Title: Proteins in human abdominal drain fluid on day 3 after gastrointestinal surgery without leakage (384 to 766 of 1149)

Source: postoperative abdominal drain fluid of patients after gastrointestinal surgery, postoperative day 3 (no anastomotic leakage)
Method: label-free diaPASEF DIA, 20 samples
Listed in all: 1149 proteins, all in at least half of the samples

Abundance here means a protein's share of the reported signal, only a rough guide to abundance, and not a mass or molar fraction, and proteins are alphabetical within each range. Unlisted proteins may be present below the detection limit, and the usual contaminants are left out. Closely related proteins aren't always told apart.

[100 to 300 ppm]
ABI3BP
ACP1
ACTN1
AHCY
ANXA3
ANXA5
ARHGDIA
ARPC1B
ARPC3
COTL1
CSTB
EPB42
EZR
FCGR3B/FCGR3A
FCN2
FSTL1
GDI2
HNRNPA2B1
IGF2
IGKV1-8
IGKV1D-16
MASP1
MMP2
MYL12B/MYL12A
PROCR
PSMA1
PSMA7
PYGL
RAB5A/RAB5C/RAB5B
RAB6A/RAB6B
SLC2A1
SPTA1
TNXB
VCL

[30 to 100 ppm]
ABCB9
ACLY
ACTN4
ADAMTS13
ADD2
ADH1B
ADSL
ADSS2
AIF1
AK1
AK2
AKR1A1
ALDH16A1
ALDH1A1
ALDH9A1
ANG
ANP32A
ANP32B
ANPEP
ANXA11
ANXA4
ANXA6
AOC3
AP1G1
AP2S1
APEH
APEX1
APOC2
APRT
ARF5
ARG1
ARHGAP1
ASAH1
ATIC
ATP5F1B
ATP6V1A
ATP6V1B2
BASP1
BLMH
BLVRA
BPI
BSG
BST1
CA3
CAND1
CAPG
CAPZA1
CCL14
CCL18
CCT2
CCT3
CCT4
CCT5
CCT7
CCT8
CD248
CD93
CDC37
CDC42
CDH1
CHIT1
CHL1
CILP
CKM
CLEC11A
CLSTN1
CNDP2
CNN2
COL12A1
COL15A1
COL18A1
COL5A1
COL5A2
COL6A2
COLEC11
COMP
CORO7
CPNE3
CRISP3
CS
CTBS
CTSC
CTSL
CTSS
CTSZ
CYBB
CYRIB
DBH
DBNL
DCN
DCXR
DDB1
DDT
DDX39A/DDX39B
DDX5/DDX17
DPP3
DPP4
DPYSL2
DSG2
DSP
EEF1D
EEF1G
EFHD2
EHD1
EIF4A1
EIF5A
EMILIN2
ENPP2
EPB41
EPX
ESD
F13A1
F5
FABP4
FABP5
FAH
FBLN5
FBN1
FCGR3A
FERMT3
FKBP1A
GANAB
GDI1
GFUS
GLIPR2
GLO1
GLOD4
GLRX
GLUL
GMFG
GNAI2
GNB1
GNPDA1
GNPTG
GOT1
GPX1
GRB2
GSS
GYG1
H1-10
H2AZ1/H2AZ2
H3C1/H3-3A/H3-4/…
HAGH
HBQ1
HDGF
HK3
HLA-A
HMGB1
HMGB2
HMGB3
HNRNPA1
HNRNPA3
HNRNPC
HNRNPD
HNRNPK
HNRNPU
HPRT1
HSPA4
HSPB1
HTRA1
IDH1
IGF2R
IGFBP7
IGHV1-24
IGHV3-73
IGHV4-4
IGKV1-27
IGKV1D-8
IGKV2D-29
IGKV2D-30
IGLV3-1
IGLV6-57
IL1RAP
ILF3
IQGAP1
ITGAM
ITLN1
KCTD12
KPNB1
KRT8
LAMA4
LAMB1
LAMC1
LAMP1
LAMP2
LAP3
LASP1
LCAT
LGALS1
LGALS3
LILRA3
LMAN2
LMNA
LMNB1
LRP1
LXN
LYPLA1
MAN1A1
MAN2B1
MAPK1
MAPK14
MCAM
MDH2
MINPP1
MMRN2
MVP
MYH7
MYO15B
NAGK
NAPRT
NCF1B/NCF1
NCF2
NCL
NID1
NME2
NPC2
NPEPPS
NRP1
OLFM1
OLFM4
P4HB
PA2G4
PABPC1
PADI4
PAFAH1B1
PAFAH1B2
PAK2
PCBP1
PCBP2
PCMT1
PCYOX1
PDCD6IP
PDIA3
PEBP1
PEPD
PFKL
PGAM1
PGLS
PGM1
PGM2
PI16
PLA2G7
PLEC
PLIN3
PLXDC2
POSTN
PPP1CA/PPP1CB
PPP2R1A
PPP3CA
PRKCSH
PROC
PSMA2
PSMA3
PSMA4
PSMA5
PSMA6
PSMB1
PSMB2
PSMB4
PSMB6
PSMB7
PSMB8
PSMD3
PSME2
PTPA
PTPN6
PTPRC
PTX3
PYCARD
RAB11B
RAB2A
RAB7A
RAC1
RACK1
RAD23B
RALY
RARRES1
RARRES2
RETN
RNASE4
RNH1
RNPEP
RPIA
RPS15A
RPS18
RPS3
S100A11
S100P
SAMHD1
SERPINB10
SERPINB2
SERPINB6
SERPINE1
SH3BGRL
SIRPA
SLC3A2
SNCA
SNRPD3
SOD1
SOD2
SPARC
SPARCL1
SPON1
SPP2
SPTAN1
SPTB
SPTBN1
SRPX
ST13
STIP1
STOM
STXBP2
SUB1
SUMO2
SVEP1
TBCA
TCP1
TFRC
TGM2
TIMP2
TLN1
TPD52L2
TPM1
TPM3
TSN
TUBA4A
TUBB
TUBB4B
TXNL1
TXNRD1
TYMP
UBA1
UBE2L3
UBE2N
UBE2V1/UBE2V2
UGP2
USP14
VASN
VASP
VAT1
VCAM1
VNN1
VPS35
XPO1
XRCC5
YWHAE
YWHAH
YWHAQ
ZYX